**C4B63_19g220 – Putative calpain-like cysteine peptidase in Trypanosoma cruzi [A0A2V2VLH1]**

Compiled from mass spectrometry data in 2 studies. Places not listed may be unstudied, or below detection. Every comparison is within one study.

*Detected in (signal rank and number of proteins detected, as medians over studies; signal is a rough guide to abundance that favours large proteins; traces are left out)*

• cultured cells | no. 91 of 3200 (1 study)

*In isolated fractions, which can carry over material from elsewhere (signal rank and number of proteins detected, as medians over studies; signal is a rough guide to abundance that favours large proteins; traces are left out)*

• cultured cells, soluble fraction | no. 350 of 2000 (1 study)

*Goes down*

• Trypanosoma cruzi Sylvio X10 metacyclic trypomastigotes purified from culture vs Trypanosoma cruzi Sylvio X10 epimastigotes from axenic culture | metacyclic trypomastigotes vs epimastigotes | 2.6x (n=4)
• Trypanosoma cruzi Sylvio X10 amastigotes purified from infected H9-C2 cardiomyocyte cultures vs Trypanosoma cruzi Sylvio X10 epimastigotes from axenic culture | amastigotes vs epimastigotes | 9.9x (n=4)
• Trypanosoma cruzi Sylvio X10 cell culture-derived trypomastigotes from infected H9-C2 cardiomyocyte cultures vs Trypanosoma cruzi Sylvio X10 epimastigotes from axenic culture | cell-derived trypomastigotes vs epimastigotes | 5.4x (n=4)